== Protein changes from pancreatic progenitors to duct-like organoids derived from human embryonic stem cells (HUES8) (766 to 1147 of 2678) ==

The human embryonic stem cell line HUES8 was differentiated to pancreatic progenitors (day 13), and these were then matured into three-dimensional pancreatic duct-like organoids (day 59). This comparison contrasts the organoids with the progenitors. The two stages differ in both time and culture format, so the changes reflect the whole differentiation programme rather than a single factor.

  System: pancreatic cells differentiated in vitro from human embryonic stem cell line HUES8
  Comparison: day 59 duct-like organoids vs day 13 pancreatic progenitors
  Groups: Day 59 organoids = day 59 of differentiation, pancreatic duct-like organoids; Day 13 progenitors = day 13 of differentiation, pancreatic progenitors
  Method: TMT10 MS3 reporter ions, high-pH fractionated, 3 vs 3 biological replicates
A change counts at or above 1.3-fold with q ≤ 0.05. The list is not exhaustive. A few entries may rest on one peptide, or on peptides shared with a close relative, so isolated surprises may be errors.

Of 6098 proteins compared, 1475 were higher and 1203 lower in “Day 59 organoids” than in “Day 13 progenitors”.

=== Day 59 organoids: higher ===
gene	factor	same direction in
TPD52	2×	3/3
C1QBP	2×	3/3
EHD1	2×	3/3
SMPDL3A	2×	3/3
CPT2	2×	3/3
CORO1A	2×	3/3
PLD1	2×	3/3
TACC2	2×	3/3
RALB	2×	3/3
PON2	2×	3/3
UPP1	2×	3/3
RNF170	2×	3/3
ACOT13	2×	3/3
VCAN	2×	3/3
PDLIM4	2×	3/3
QPRT	2×	3/3
PLGRKT	2×	3/3
RTN4IP1	2×	3/3
TJP2	2×	3/3
SDHA	2×	3/3
CAPN5	2×	3/3
NDUFA10	2×	3/3
ARFGEF3	2×	3/3
ALDOA	2×	3/3
COL6A3	2×	3/3
IDH3A	2×	3/3
COQ7	2×	3/3
ATPIF1	2×	3/3
KIF13B	2×	3/3
LIN7A	2×	3/3
PSAT1	2×	3/3
FRAS1	2×	3/3
PDHX	2×	3/3
ATP5B	2×	3/3
CTGF	2×	3/3
ACO2	2×	3/3
HK1	2×	3/3
LAMC1	2×	3/3
MAN2C1	2×	3/3
SCP2	2×	3/3
PBXIP1	2×	3/3
AVL9	2×	3/3
VSNL1	2×	3/3
PTGES2	2×	3/3
ATP1A1	2×	3/3
LMAN1	2×	3/3
MDH2	2×	3/3
HID1	2×	3/3
TMED2	2×	3/3
COA3	2×	3/3
SLC18B1	2×	3/3
NDUFA7	1.9×	3/3
ABCD3	1.9×	3/3
NDUFAF2	1.9×	3/3
NDUFS4	1.9×	3/3
MBD2	1.9×	3/3
NDUFS2	1.9×	3/3
RAP1GAP	1.9×	3/3
DECR1	1.9×	3/3
LGALS3	1.9×	3/3
UQCRB	1.9×	3/3
MPC2	1.9×	3/3
CDH1	1.9×	3/3
TRAM1	1.9×	3/3
PLCG2	1.9×	3/3
GLS	1.9×	3/3
NDUFS3	1.9×	3/3
NDUFS7	1.9×	3/3
ATP5J	1.9×	3/3
USMG5	1.9×	3/3
COQ3	1.9×	3/3
OCLN	1.9×	3/3
TFAM	1.9×	3/3
ARRDC1	1.9×	3/3
GSN	1.9×	3/3
ENOSF1	1.9×	3/3
HSD17B4	1.9×	3/3
NUCB1	1.9×	3/3
TFRC	1.9×	3/3
NDUFA9	1.9×	3/3
KIF13A	1.9×	3/3
TMED7	1.9×	3/3
SCPEP1	1.9×	3/3
SH3KBP1	1.9×	3/3
ALDH9A1	1.9×	3/3
MARS2	1.9×	3/3
GAB1	1.9×	3/3
TM7SF2	1.9×	3/3
CYCS	1.9×	3/3
YIPF5	1.9×	3/3
DHRS7B	1.9×	3/3
IARS2	1.9×	3/3
CYP51A1	1.9×	3/3
SIAE	1.9×	3/3
NDUFS5	1.9×	3/3
SPINT2	1.9×	3/3
TBC1D8B	1.9×	3/3
FNDC3A	1.9×	3/3
LRRFIP1	1.9×	3/3
TRIM2	1.9×	3/3
ITM2C	1.9×	3/3
ADAM9	1.9×	3/3
UQCRC2	1.9×	3/3
CTAGE5	1.9×	3/3
TBC1D2	1.9×	3/3
ATP5D	1.9×	3/3
PRICKLE2	1.9×	3/3
UQCR10	1.9×	3/3
DKFZp686L0695	1.9×	3/3
DOCK5	1.9×	3/3
ATP5O	1.9×	3/3
CRELD1	1.9×	3/3
GSTT1	1.9×	3/3
ARF6	1.9×	3/3
MTRF1L	1.9×	3/3
TMLHE	1.9×	3/3
LONP1	1.9×	3/3
CMPK1	1.9×	3/3
NDUFV3	1.9×	3/3
GAREM	1.9×	3/3
DNAJB11	1.9×	3/3
PTRH1	1.9×	3/3
ONECUT2	1.9×	3/3
JUNB	1.9×	3/3
PDF	1.9×	3/3
EDEM2	1.9×	3/3
NDUFB7	1.9×	3/3
MPI	1.9×	3/3
MYDGF	1.9×	3/3
ILVBL	1.9×	3/3
TRIM23	1.9×	3/3
NDUFAF1	1.9×	3/3
MCCC1	1.9×	3/3
VAMP2	1.9×	3/3
HEXB	1.9×	3/3
RNH1	1.8×	3/3
PTRH2	1.8×	3/3
LGALS8	1.8×	3/3
C2orf47	1.8×	3/3
SRPRB	1.8×	3/3
OSTF1	1.8×	3/3
SEC62	1.8×	3/3
ARFGEF2	1.8×	3/3
ADAM10	1.8×	3/3
ME1	1.8×	3/3
ARL6IP5	1.8×	3/3
TMEM245	1.8×	3/3
SMIM20	1.8×	3/3
SIRT5	1.8×	3/3
LLGL2	1.8×	3/3
SC5D	1.8×	3/3
PURA	1.8×	3/3
IDH3B	1.8×	3/3
SOAT1	1.8×	3/3
MTHFD2	1.8×	3/3
ACTN4	1.8×	3/3
TMED3	1.8×	3/3
SLC12A2	1.8×	3/3
NDUFA12	1.8×	3/3
FERMT1	1.8×	3/3
TACC1	1.8×	3/3
CLPP	1.8×	3/3
DPM3	1.8×	3/3
NDUFA5	1.8×	3/3
ATP5A1	1.8×	3/3
SNCA	1.8×	3/3
MCUR1	1.8×	3/3
ATP2A2	1.8×	3/3
CPNE8	1.8×	3/3
SEC23A	1.8×	3/3
PARP4	1.8×	3/3
ABHD11	1.8×	3/3
YARS	1.8×	3/3
NDUFV2	1.8×	3/3
MRRF	1.8×	3/3
AK2	1.8×	3/3
PDIA5	1.8×	3/3
DBT	1.8×	3/3
TMED5	1.8×	3/3
STX12	1.8×	3/3
AP1S3	1.8×	3/3
RELL1	1.8×	3/3
ITGB4	1.8×	3/3
BCKDHB	1.8×	3/3
SELM	1.8×	3/3
IQGAP2	1.8×	3/3
GCLC	1.8×	3/3
FASN	1.8×	3/3
PSME2	1.8×	3/3
UQCRFS1	1.8×	3/3
TNC	1.8×	3/3

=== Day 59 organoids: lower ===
gene	factor	same direction in
GATSL2	1.7×	3/3
BRD4	1.7×	3/3
CDYL	1.7×	3/3
HIST1H1E	1.7×	3/3
IL17RA	1.7×	3/3
SORBS3	1.7×	3/3
BDH2	1.7×	3/3
RBM12	1.7×	3/3
SMARCD1	1.7×	3/3
PTPRS	1.7×	3/3
TLE3	1.7×	3/3
SFPQ	1.7×	3/3
MTA1	1.7×	3/3
ZZZ3	1.7×	3/3
CHTF18	1.7×	3/3
EPHB4	1.7×	3/3
MAP1A	1.7×	3/3
CBX5	1.7×	3/3
LDB1	1.7×	3/3
IGF1R	1.7×	3/3
ZNF618	1.7×	3/3
ZBTB33	1.7×	3/3
BANF1	1.7×	3/3
DCUN1D5	1.7×	3/3
KHDRBS3	1.7×	3/3
HNRNPAB	1.7×	3/3
FUS	1.7×	3/3
POGK	1.7×	3/3
POLA1	1.7×	3/3
TRIM24	1.7×	3/3
FXR1	1.7×	3/3
ZNF516	1.7×	3/3
BAG4	1.7×	3/3
UBR7	1.7×	3/3
STAT5B	1.7×	3/3
MECP2	1.7×	3/3
HIC2	1.7×	3/3
ZMYM2	1.7×	3/3
TIMELESS	1.7×	3/3
NUP210	1.7×	3/3
PHF6	1.7×	3/3
CDK5	1.7×	3/3
ATG4B	1.7×	3/3
HAUS6	1.7×	3/3
SYNE2	1.7×	3/3
BAZ1B	1.7×	3/3
DSN1	1.7×	3/3
TCEAL3	1.7×	3/3
ORC3	1.7×	3/3
NAA40	1.7×	3/3
TUBB	1.7×	3/3
FAM50A	1.7×	3/3
ZMYM1	1.7×	3/3
ATR	1.7×	3/3
BRMS1	1.7×	3/3
TIPIN	1.7×	3/3
EPB41	1.7×	3/3
MYO1B	1.7×	3/3
CFDP1	1.7×	3/3
LSM14B	1.7×	3/3
POLA2	1.7×	3/3
TIA1	1.7×	3/3
TBCB	1.7×	3/3
MTR	1.6×	3/3
QKI	1.6×	3/3
SMYD3	1.6×	3/3
BAZ1A	1.6×	3/3
COL6A2	1.6×	3/3
DNAJC9	1.6×	3/3
PHIP	1.6×	3/3
PBRM1	1.6×	3/3
LMCD1	1.6×	3/3
SIRT1	1.6×	3/3
ARMC9	1.6×	3/3
L1CAM	1.6×	3/3
LRWD1	1.6×	3/3
PIAS1	1.6×	3/3
ARL3	1.6×	3/3
SEPTIN6	1.6×	3/3
TDP1	1.6×	3/3
POLD3	1.6×	3/3
GMNN	1.6×	3/3
FKBP3	1.6×	3/3
PRKRA	1.6×	3/3
DNMT1	1.6×	3/3
VIM	1.6×	3/3
GPR75-ASB3	1.6×	3/3
POU2F1	1.6×	3/3
NUDT4	1.6×	3/3
FKBP8	1.6×	3/3
CDKN2AIPNL	1.6×	3/3
TSPYL5	1.6×	3/3
PHF10	1.6×	3/3
ARSB	1.6×	3/3
ATXN7L3B	1.6×	3/3
DDX50	1.6×	3/3
FLVCR1	1.6×	3/3
CAND2	1.6×	3/3
ORC4	1.6×	3/3
RCC2	1.6×	3/3
YLPM1	1.6×	3/3
PDE3A	1.6×	3/3
TUBB6	1.6×	3/3
LPIN3	1.6×	3/3
IFT22	1.6×	3/3
SRSF12	1.6×	3/3
BCL9	1.6×	3/3
FGFR1OP	1.6×	3/3
PDLIM1	1.6×	3/3
ATAT1	1.6×	3/3
SOGA1	1.6×	3/3
GPX7	1.6×	3/3
ELL2	1.6×	3/3
FUBP1	1.6×	3/3
GLRX	1.6×	3/3
PAIP2	1.6×	3/3
ANKRD11	1.6×	3/3
RBFOX2	1.6×	3/3
MBD3	1.6×	3/3
DGCR14	1.6×	3/3
EHMT2	1.6×	3/3
TTI2	1.6×	3/3
HNRPLL	1.6×	3/3
TBPL1	1.6×	3/3
FEN1	1.6×	3/3
FMNL3	1.6×	3/3
NSMCE2	1.6×	3/3
MSN	1.6×	3/3
VANGL2	1.6×	3/3
NSMCE4A	1.6×	3/3
MAPKAPK2	1.6×	3/3
DDHD2	1.6×	3/3
EIF2AK4	1.6×	3/3
AKR1B1	1.6×	3/3
PPP2R1B	1.6×	3/3
PRR36	1.6×	3/3
RBBP7	1.6×	3/3
RRP1B	1.6×	3/3
LRRC40	1.6×	3/3
AK4	1.6×	3/3
RFC2	1.6×	3/3
CKS1B	1.6×	3/3
STRBP	1.6×	3/3
BRD9	1.6×	3/3
MYEF2	1.6×	3/3
PPP2R3A	1.6×	3/3
PTMS	1.6×	3/3
PMF1	1.6×	3/3
LIMCH1	1.6×	3/3
NT5DC2	1.6×	3/3
SMG6	1.6×	3/3
SOX13	1.6×	3/3
TRIM28	1.6×	3/3
KDELC1	1.6×	3/3
LMNB1	1.6×	3/3
MPDZ	1.6×	3/3
PRDX2	1.6×	3/3
RBBP4	1.6×	3/3
CDC20	1.6×	3/3
CPSF6	1.6×	3/3
EYA3	1.6×	3/3
MATR3	1.6×	3/3
FOXA1	1.6×	3/3
SAMD4B	1.6×	3/3
ARPP19	1.6×	3/3
UBE2I	1.6×	3/3
NCBP2	1.6×	3/3
USP48	1.6×	3/3
SMARCE1	1.6×	3/3
CDK6	1.6×	3/3
ELAVL1	1.6×	3/3
CIZ1	1.6×	3/3
POLD1	1.6×	3/3
ANP32A	1.6×	3/3
DNMT3B	1.6×	3/3
HAUS7	1.6×	3/3
SP4	1.6×	3/3
UBLCP1	1.6×	3/3
PPM1G	1.6×	3/3
PKN1	1.6×	3/3
ARL2BP	1.6×	3/3
TOP3A	1.6×	3/3
DNAJC8	1.6×	3/3
IFT27	1.6×	3/3
REM2	1.6×	3/3
RNF138	1.6×	3/3
ZNF609	1.6×	3/3
C9orf78	1.6×	3/3
ORC5	1.6×	3/3
CASC3	1.6×	3/3
SSRP1	1.6×	3/3